Homo sapiens GJB6 – Gap junction beta-6 protein

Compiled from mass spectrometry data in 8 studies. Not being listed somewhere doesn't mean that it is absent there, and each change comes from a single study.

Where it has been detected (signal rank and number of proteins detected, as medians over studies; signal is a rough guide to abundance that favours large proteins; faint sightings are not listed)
- meninges [no. 620 of 2400 (1 study)]
- organotypic epidermis [no. 1300 of 6700 (1 study)]
- skin organoid epidermis [no. 3100 of 7100 (1 study)]
- cerebral cortex [no. 2900 of 5600 (1 study)]
- N/TERT-1 keratinocytes [no. 3200 of 6900 (1 study)]
- white matter [no. 4200 of 6900 (1 study)]
- prefrontal cortex [no. 5600 of 8500 (1 study)]

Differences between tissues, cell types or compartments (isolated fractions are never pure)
- density fraction 4 (endo-lysosomal-enriched EVs) vs fraction 1 (plasma membrane-enriched EVs), in extracellular vesicles isolated by density gradient from postmortem brain tissue of individuals with Alzheimer's disease: 3.5-fold higher (n=8)